CSF1R, Macrophage colony-stimulating factor 1 receptor in Homo sapiens

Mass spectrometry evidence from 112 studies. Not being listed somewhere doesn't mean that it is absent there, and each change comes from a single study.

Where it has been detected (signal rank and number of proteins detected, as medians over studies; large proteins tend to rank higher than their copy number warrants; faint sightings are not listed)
- surgical drain fluid: #320 of 1700 (1 study)
- cerebrospinal fluid: #210 of 720 (31 studies, middle half 170 to 240)
- blood plasma: #290 of 640 (11 studies, middle half 260 to 340)
- blood serum: #250 of 480 (5 studies, 220 to 390)
- iPSC-derived macrophages: #1100 of 7200 (2 studies, 500 to 1700)
- bronchoalveolar lavage fluid: #500 of 1400 (2 studies, 490 to 510)
- drain fluid: #540 of 1500 (1 study)
- amniotic fluid: #670 of 1700 (2 studies, 560 to 780)
- aqueous humor: #450 of 740 (4 studies, 360 to 530)
- carotid artery: #970 of 2200 (1 study)
- follicular fluid: #680 of 980 (1 study)
- sonicate fluid: #690 of 1000 (1 study)
- cardiac microtissues: #1300 of 2800 (1 study)
- carotid atherosclerotic plaque: #1600 of 4400 (1 study)
- urine: #1400 of 2200 (3 studies, 810 to 1500)
- iPSC-derived microglia: #2600 of 6700 (2 studies, 2100 to 3100)
- aortic valve: #2100 of 3800 (1 study)
- pleura: #2600 of 5500 (1 study)
- breast: #4000 of 7300 (1 study)
- microglia: #4000 of 7200 (1 study)
- MV4-11 cells: #4200 of 8100 (2 studies, 3500 to 4900)
- THP-1 macrophages: #3500 of 5600 (3 studies, 2700 to 3900)
- colon: #3300 of 4800 (1 study)
- brain: #4000 of 6300 (1 study)
- thoracic aorta: #4200 of 6800 (1 study)
- SKM-1 cells: #4200 of 6000 (1 study)
- colorectal tumor: #5400 of 10000 (1 study)
- ovarian tumor: #6000 of 8900 (1 study)

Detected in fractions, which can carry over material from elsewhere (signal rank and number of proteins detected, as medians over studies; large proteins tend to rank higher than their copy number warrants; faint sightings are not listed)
- THP-1 macrophages, culture medium: #100 of 1200 (1 study)
- blood plasma, perchloric acid-soluble fraction: #100 of 660 (1 study)
- THP-1 cells, cell surface: #100 of 540 (1 study)
- cerebrospinal fluid, depleted of abundant proteins: #130 of 750 (3 studies, 120 to 390)
- blood plasma, depleted of abundant proteins: #200 of 1600 (7 studies, 83 to 510)
- blood plasma, extracellular vesicles: #190 of 930 (1 study)
- amniotic fluid, depleted of abundant proteins (Homo sapiens with Human cytomegalovirus): #200 of 960 (1 study)
- blood serum, depleted of abundant proteins: #200 of 800 (4 studies, 86 to 280)
- cerebrospinal fluid, bead-enriched fraction: #440 of 1500 (1 study)

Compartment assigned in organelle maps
- plasma membrane: THP-1 cells

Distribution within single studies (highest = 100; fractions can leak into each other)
- SEM cells cell surface 100
- NCI-H1975 cells culture medium 100

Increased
- 4 months after COVID-19 vs acute phase [serum from human adults depleted of abundant proteins]: 1.6x (n=16)
- M2c (M-CSF, then IL-10) vs M1 (GM-CSF, then LPS and IFN-γ) [primary human monocyte-derived macrophages differentiated in vitro from blood CD14+ monocytes]: quantified only in M2c (n=4)
- TNF plus cycloheximide (4 h) vs before treatment [culture supernatant of human THP-1 cells]: 1.7x (n=4)
- 40 nM bis-HTE-dd-cGAMP for 18 h vs untreated [human THP-1 monocytic cells]: 4.9x (n=4)

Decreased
- term vs second trimester gestation [extracellular vesicles isolated from human amniotic fluid]: 3.2x (n=6)
- 3 months postpartum vs third trimester of pregnancy [serum from mothers in a mother-infant cohort]: 2.2x (n=22)
- triple-negative breast tumor vs matched adjacent non-tumor tissue [surgically resected breast tissue from patients with triple-negative breast cancer]: 2.5x (n=9)
- IFNα2a vs untreated [cell surface-enriched proteins from primary human CD14+ monocytes cultured overnight]: 2.4x (n=5)
- rosiglitazone vs solvent control [adipocytes differentiated in culture from stromal vascular fraction cells of human subcutaneous adipose tissue]: 2.1x (n=7)
- LPS (6 h) vs unstimulated [human iPSC-derived macrophages (KOLF2 line) differentiated in culture]: 3.5x (n=3)
- LPS (4 h) vs untreated [human monocyte-derived dendritic cells differentiated in culture from blood monocytes]: 3.6x (n=5)
- M1 polarization (LPS + IFN-gamma) vs M2 polarization (IL-4 + IL-13) [in vitro polarized macrophages derived from blood monocytes of healthy donors]: quantified only in M2 macrophages (n=3)
- postoperative leakage vs no leakage, day 1 after surgery [postoperative abdominal drain fluid from patients after pancreatic surgery]: 1.8x (n=14)
- postoperative leakage vs no leakage, day 3 after surgery [postoperative abdominal drain fluid from patients after pancreatic surgery]: 1.5x (n=14)
- LPS (100 ng/ml, 8 h) vs unstimulated [PMA-differentiated human THP-1 cells expressing dCas9-KRAB (CRISPRi)]: 1.9x (n=6)
- MVA infection (4 h) vs mock-infected (4 h) [PMA-differentiated human THP-1 macrophages]: 3.1x (n=2)
- MVA infection (12 h) vs mock-infected (12 h) [PMA-differentiated human THP-1 macrophages]: 5.5x (n=2)
- MVA infection with cytosine arabinoside (12 h) vs mock-infected (12 h) [PMA-differentiated human THP-1 macrophages]: 6.6x (n=2)
- heat-inactivated MVA (12 h) vs mock-infected (12 h) [PMA-differentiated human THP-1 macrophages]: 1.8x (n=2)
- LPS + IFNγ (48 h) vs PBS control [PMA-differentiated human THP-1 macrophages]: 5.2x (n=4)

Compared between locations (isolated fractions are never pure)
- density fraction 4 (endo-lysosomal-enriched EVs) vs fraction 1 (plasma membrane-enriched EVs) [extracellular vesicles isolated by density gradient from postmortem brain tissue of individuals with Alzheimer's disease]: 3.6x lower (n=8)
- extracellular vesicles vs input CSF [Homo sapiens cerebrospinal fluid]: 4.2x lower (n=2, technical repeats)

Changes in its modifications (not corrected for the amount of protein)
- K586 ubiquitylation (GlyGly on lysine) (P07333): atrial fibrillation vs sinus rhythm [left atrial appendage tissue of patients undergoing cardiac valve surgery]: 1.6x higher (n=3)